## Homo sapiens RNA binding protein fox-1 homolog 2 (RBFOX2) (entries 1 to 199 of 398)

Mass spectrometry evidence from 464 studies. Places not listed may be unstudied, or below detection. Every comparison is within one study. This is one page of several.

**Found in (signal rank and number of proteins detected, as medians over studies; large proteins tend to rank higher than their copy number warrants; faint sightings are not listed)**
- BE(2)-C cells — rank 1200 of 7400 (1 study)
- trophectoderm-like cells — rank 1300 of 8600 (1 study)
- iPSC-derived neurons — rank 1200 of 6900 (3 studies, 990 to 1500)
- MAST109 cells — rank 1500 of 8700 (1 study)
- kidney organoids — rank 980 of 3500 (1 study)
- hESC-derived organoids — rank 1400 of 7200 (1 study)
- iPSC-derived dopaminergic neurons — rank 1600 of 8800 (1 study)
- iPSC-derived cardiac cells — rank 1500 of 6800 (1 study)
- diffuse intrinsic pontine glioma cells — rank 910 of 2600 (1 study)
- Mast97 cells — rank 1700 of 8700 (1 study)
- SH-SY5Y cells — rank 1600 of 7300 (12 studies, middle half 1300 to 2100)
- KCNR cells — rank 1700 of 8700 (1 study)
- Merkel cell carcinoma xenograft tumor (Homo sapiens with Mus musculus) — rank 1900 of 11000 (1 study)
- iPSC-derived midbrain progenitor cells — rank 1600 of 6700 (1 study)
- stem cell-derived islets — rank 1300 of 4700 (1 study)
- iPSC-derived podocytes — rank 1100 of 3400 (1 study)
- skin tumor — rank 1600 of 6500 (1 study)
- SK-N-BE(2) cells (Homo sapiens with Human alphaherpesvirus 3) — rank 1500 of 5600 (1 study)
- cardiac organoids — rank 1500 of 5200 (2 studies, 1300 to 1700)
- SK-N-SH cells — rank 1200 of 3300 (1 study)
- RD cells — rank 1900 of 7700 (2 studies, 1500 to 2300)
- HBLAK cells — rank 1100 of 2400 (1 study)
- cultured adipocytes — rank 1700 of 6000 (1 study)
- D283 Med cells — rank 2200 of 9600 (1 study)
- oral squamous cell carcinoma — rank 1500 of 4600 (1 study)
- RH36 cells — rank 1500 of 4300 (1 study)
- glioma stem cells — rank 1900 of 7000 (1 study)
- EA.hy926 cells — rank 2100 of 7900 (2 studies, 1800 to 2300)
- SK-N-BE(2) cells — rank 1900 of 6600 (2 studies, 1400 to 2400)
- cortical organoids — rank 1700 of 5400 (2 studies, 1400 to 2000)
- pancreatic cancer cells — rank 1800 of 5900 (2 studies, 1400 to 2200)
- induced pluripotent stem cells — rank 2000 of 7500 (14 studies, middle half 1700 to 3100)
- HSMM-C3 cells — rank 1500 of 4100 (1 study)
- H441 cells — rank 2100 of 7600 (3 studies, 1800 to 3800)
- HMC3 cells — rank 2200 of 8100 (2 studies)
- IMR-32 cells — rank 1400 of 3200 (1 study)
- LX-2 cells — rank 2100 of 7300 (2 studies, 1700 to 2500)
- A2780 cells — rank 2100 of 7300 (3 studies, 2100 to 3100)
- medulloblastoma tumor — rank 2300 of 8300 (1 study)
- liver sinusoidal endothelial cells — rank 2100 of 6800 (1 study)
- iPSC-derived endothelial cells — rank 2100 of 6700 (1 study)
- SaOS-2 cells — rank 1900 of 5400 (2 studies, 1300 to 2400)
- HEK293 cells — rank 2200 of 7100 (21 studies, middle half 1900 to 3000)
- SK-N-SH cells (Homo sapiens with West Nile virus) — rank 1500 of 3200 (1 study)
- T24 cells — rank 2100 of 6400 (2 studies, 1700 to 2600)
- Ewing sarcoma cells — rank 2300 of 7300 (1 study)
- AC16 cells — rank 2200 of 6500 (2 studies, 2100 to 2300)
- SK-N-SH cells (Homo sapiens with Japanese encephalitis virus) — rank 1500 of 3200 (1 study)
- HFF-1 cells — rank 2000 of 5400 (3 studies, 1700 to 2600)
- HUVEC — rank 2300 of 7300 (4 studies, 2100 to 2700)
- MO3.13 cells — rank 1100 of 1700 (1 study)
- medulloblastoma — rank 2400 of 7700 (2 studies, 2300 to 2500)
- DAOY cells — rank 2100 of 5900 (2 studies)
- Flp-In 293 cells — rank 2500 of 7700 (1 study)
- LUHMES cells — rank 1900 of 4700 (2 studies, 1900 to 2000)
- iPSC-derived cardiomyocytes — rank 2200 of 6400 (4 studies, 1900 to 4000)
- lentoid bodies — rank 2700 of 8700 (1 study)
- Hs 578T cells — rank 2200 of 5600 (2 studies, 2000 to 2400)
- brain endothelial cells — rank 2700 of 8500 (1 study)
- PSN1 cells — rank 2800 of 8900 (1 study)
- embryonic stem cells — rank 2500 of 7200 (5 studies, 1800 to 3700)
- lung endothelial cells — rank 2800 of 8500 (1 study)
- dermal fibroblasts — rank 2300 of 5900 (5 studies, 1800 to 3300)
- TIG-3 cells — rank 2500 of 6700 (1 study)
- kidney endothelial cells — rank 2800 of 8500 (1 study)
- induced neurons — rank 2600 of 7600 (3 studies, 1900 to 3400)
- left ventricle — rank 2500 of 6700 (2 studies, 2200 to 2800)
- T-REx-293 cells — rank 2900 of 8900 (1 study)
- mesangial cells — rank 2500 of 6800 (1 study)
- OE33 cells — rank 2300 of 5500 (1 study)
- cerebral organoids — rank 2400 of 6100 (4 studies, 1400 to 4100)
- LS180 cells — rank 3200 of 11000 (1 study)
- RKO cells — rank 2400 of 5900 (5 studies, 1500 to 3300)
- DU145 cells — rank 2500 of 6200 (2 studies, 2000 to 2900)
- skeletal muscle myotubes — rank 1900 of 3600 (1 study)
- HT-1080 cells — rank 2800 of 8200 (3 studies, 2100 to 3500)
- aortic endothelial cells — rank 2900 of 8600 (1 study)
- brain — rank 2500 of 6300 (1 study)
- NCI-H1650 cells — rank 1800 of 3300 (1 study)
- hepatic stellate cells — rank 2500 of 6400 (1 study)
- articular chondrocytes — rank 2700 of 7200 (1 study)
- HEK293T cells — rank 2500 of 6300 (23 studies, middle half 2100 to 3000)
- lung microvascular endothelial cells — rank 2200 of 4600 (1 study)
- gingival fibroblasts (Homo sapiens with Human alphaherpesvirus 1) — rank 2300 of 5200 (1 study)
- hTERT RPE-1 cells — rank 2800 of 7800 (2 studies, 2100 to 3600)
- HSC-6 cells — rank 1800 of 3200 (1 study)
- cardiac fibroblasts — rank 2000 of 3900 (1 study)
- luminal progenitor cells — rank 2500 of 5800 (1 study)
- colon — rank 2300 of 4800 (1 study)
- Huh7 cells (Homo sapiens with MERS coronavirus) — rank 2700 of 6900 (1 study)
- HEK293 Flp-In cells — rank 3000 of 8400 (1 study)
- foreskin fibroblasts — rank 2800 of 7200 (1 study)
- N/TERT-1 keratinocytes — rank 2700 of 6900 (1 study)
- cardiac microtissue — rank 1900 of 3300 (1 study)
- liver metastasis — rank 2800 of 7000 (1 study)
- synovial fibroblasts — rank 2600 of 6000 (1 study)
- cancer-associated fibroblasts — rank 2700 of 6700 (2 studies, 2500 to 2900)
- liver endothelial cells — rank 3100 of 8400 (1 study)
- VM-Cub-1 cells — rank 1600 of 2400 (1 study)
- BJ-5ta cells — rank 2700 of 6400 (1 study)
- H1299 cells — rank 2900 of 7300 (3 studies, 2400 to 4200)
- SW480 cells — rank 3100 of 8500 (3 studies, 3100 to 3900)
- ERα-CALUX cells — rank 2300 of 4700 (1 study)
- olfactory neuroepithelial cells — rank 1800 of 2900 (1 study)
- PC-3 cells — rank 2800 of 6900 (3 studies, 2200 to 3200)
- VL-17A cells — rank 2700 of 6100 (1 study)
- UM-UC-3 cells — rank 2500 of 5200 (1 study)
- U2OS cells — rank 2800 of 6600 (9 studies, middle half 1900 to 3300)
- brainstem organoids — rank 1900 of 3000 (1 study)
- iPSC-derived astrocytes — rank 2900 of 6900 (2 studies, 1100 to 4600)
- JHOC-5 cells — rank 2900 of 6900 (2 studies, 2500 to 3200)
- A375 cells — rank 2700 of 6200 (10 studies, middle half 2200 to 3000)
- A431 cells — rank 3100 of 8000 (2 studies, 2000 to 4300)
- HFF-1 cells (Homo sapiens with Human betaherpesvirus 5) — rank 2500 of 5100 (1 study)
- blood outgrowth endothelial cells — rank 3200 of 8300 (1 study)
- NT2-D1 cells — rank 2400 of 4800 (1 study)
- HK-2 cells — rank 2400 of 4600 (2 studies, 1700 to 3100)
- dental pulp stem cells — rank 2300 of 4400 (1 study)
- LPS141 cells — rank 3200 of 8200 (1 study)
- SK-MEL-28 cells — rank 3700 of 11000 (1 study)
- 92-1 cells — rank 1900 of 2900 (1 study)
- melanoma cells — rank 2800 of 6100 (2 studies, 2600 to 3000)
- SNU-387 cells — rank 2900 of 6300 (2 studies)
- HAP1 cells — rank 3100 of 7100 (7 studies, 2100 to 4200)
- NBL-S cells — rank 2300 of 3900 (1 study)
- cardiac endothelial cells — rank 3300 of 8400 (1 study)
- iPSC-derived cardiomyocyte differentiation culture — rank 2400 of 4400 (1 study)
- bone marrow mesenchymal stromal cells — rank 2800 of 5800 (1 study)
- Huh7 cells (Homo sapiens with SARS coronavirus) — rank 2900 of 6500 (1 study)
- astrocytes (Homo sapiens with Human immunodeficiency virus 1 with Severe acute respiratory syndrome coronavirus 2) — rank 2700 of 5600 (1 study)
- cultured cancer cells — rank 3300 of 8300 (1 study)
- HepG2 cells — rank 3100 of 7200 (13 studies, middle half 2600 to 4000)
- brain microvascular endothelial cells — rank 2700 of 5300 (3 studies, 2500 to 3600)
- fibroblasts — rank 3000 of 6800 (5 studies, 2400 to 3800)
- MCF10A cells — rank 3200 of 7300 (4 studies, 2200 to 4100)
- HCT116 cells — rank 3000 of 6700 (14 studies, middle half 2600 to 3900)
- Huh7 cells — rank 3200 of 7300 (8 studies, middle half 3000 to 3900)
- glioblastoma cells — rank 3000 of 6700 (2 studies, 2200 to 3900)
- SCC-25 cells — rank 2100 of 3300 (1 study)
- MDA-MB-231 cells — rank 2800 of 5700 (19 studies, middle half 2300 to 3400)
- midbrain organoids — rank 3000 of 6300 (1 study)
- PANC-1 cells — rank 3400 of 8200 (2 studies, 3000 to 3900)
- BT-474 cells — rank 3200 of 7300 (2 studies, 2600 to 3900)
- iPS cells — rank 2300 of 3800 (4 studies, 1800 to 2500)
- colon organoids — rank 3300 of 7500 (1 study)
- LS174T cells — rank 2900 of 6000 (1 study)
- HT-29 cells — rank 3600 of 9100 (3 studies, 1700 to 3700)
- NLF cells — rank 2300 of 3600 (1 study)
- EGI-1 cells — rank 2900 of 5800 (1 study)
- 1321N1 cells — rank 4000 of 11000 (1 study)
- bronchial epithelial cells — rank 2800 of 5500 (1 study)
- bronchial epithelial cells (Homo sapiens with Severe acute respiratory syndrome coronavirus 2) — rank 2800 of 5400 (1 study)
- low-grade serous ovarian carcinoma cell lines — rank 2900 of 5500 (1 study)
- UPMM3 cells — rank 2200 of 3200 (1 study)
- Ramos cells — rank 3200 of 6700 (2 studies, 2900 to 3500)
- NCI-H1975 cells — rank 3500 of 7900 (1 study)
- HFFF-TERT fibroblasts — rank 3200 of 6900 (2 studies, 3200 to 3300)
- cervical squamous cell carcinoma cells — rank 3100 of 6300 (1 study)
- prostate cancer cells — rank 3600 of 8400 (2 studies, 3300 to 3800)
- HFFF2 cells — rank 3200 of 6700 (1 study)
- bronchial epithelial cells (Homo sapiens with Severe acute respiratory syndrome-related coronavirus) — rank 2900 of 5400 (1 study)
- SU.86.86 cells — rank 3500 of 7900 (1 study)
- colon cancer cells — rank 3100 of 6100 (1 study)
- COR-L24 cells — rank 3600 of 8500 (1 study)
- fibroblasts (Homo sapiens with Human betaherpesvirus 5) — rank 3300 of 6900 (1 study)
- keratinocytes — rank 2600 of 4400 (2 studies, 2300 to 2900)
- MRC-5 cells — rank 3000 of 5900 (1 study)
- astrocytes (Homo sapiens with Severe acute respiratory syndrome coronavirus 2) — rank 3000 of 5600 (1 study)
- SKOV3-IP1 cells — rank 3200 of 6300 (1 study)
- astrocytes — rank 3000 of 5600 (1 study)
- DLD-1 cells — rank 3800 of 8900 (3 studies, 2800 to 4600)
- SK-MEL-147 cells — rank 3600 of 8000 (1 study)
- neural progenitor cells — rank 3500 of 7500 (2 studies, 2400 to 4600)
- HFFF-TERT fibroblasts (Homo sapiens with Vaccinia virus) — rank 3400 of 6900 (2 studies, 3300 to 3400)
- KM12 cells — rank 3300 of 6700 (1 study)
- enteroids — rank 3200 of 6300 (1 study)
- NCI-H2030 cells — rank 3600 of 7900 (1 study)
- MRC-5 cells (Homo sapiens with Simian adenovirus Y25 with Severe acute respiratory syndrome coronavirus 2) — rank 3200 of 5900 (1 study)
- umbilical vein endothelial cells — rank 3200 of 5900 (3 studies, 3000 to 3600)
- urothelial tumor cells — rank 2500 of 3700 (1 study)
- choroid plexus organoids — rank 3300 of 6300 (1 study)
- Caco-2 cells (Homo sapiens with Severe acute respiratory syndrome coronavirus 2) — rank 3000 of 5200 (3 studies, 2700 to 4300)
- stem cell-derived cardiomyocyte aggregates — rank 2600 of 4000 (1 study)
- 22Rv1 cells — rank 3200 of 6000 (3 studies, 1900 to 4000)
- iPSC-derived midbrain dopaminergic neurons — rank 3400 of 6800 (2 studies, 2900 to 3900)
- endothelial colony forming cells — rank 3800 of 8300 (1 study)
- cancer cell lines — rank 3400 of 6600 (1 study)
- SNU-C5 cells (Homo sapiens with Escherichia coli) — rank 4000 of 9100 (1 study)
- GAMG cells — rank 3400 of 6600 (1 study)
- EBC-1 cells — rank 3500 of 7100 (1 study)
- endothelial cells — rank 2800 of 4300 (1 study)
- SNU-C5 cells — rank 3800 of 8000 (1 study)
- OECM-1 cells — rank 3400 of 6700 (1 study)
- pancreatic stellate cells — rank 2700 of 4200 (1 study)
- skeletal muscle — rank 3000 of 5100 (1 study)
- bone marrow mesenchymal stem cells — rank 3100 of 5500 (2 studies, 2100 to 4200)
- ES-2 cells — rank 3000 of 4800 (1 study)
- KYSE-270 cells — rank 3900 of 8300 (1 study)
- DKFZ-BT40 cells — rank 3200 of 5600 (1 study)